**ALCAM (Activated leukocyte cell adhesion molecule) in Macaca fascicularis [A0A2K5VUN9]**

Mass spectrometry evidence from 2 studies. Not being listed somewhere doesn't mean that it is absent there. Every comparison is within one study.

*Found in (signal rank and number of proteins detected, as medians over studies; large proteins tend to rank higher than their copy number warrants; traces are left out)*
• spinal cord	no. 710 of 5200 (1 study)
• cerebral cortex	no. 1000 of 5300 (1 study)

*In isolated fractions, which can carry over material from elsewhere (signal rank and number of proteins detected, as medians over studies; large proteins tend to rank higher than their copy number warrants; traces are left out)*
• cerebral cortex, synaptosomes	no. 580 of 7900 (1 study)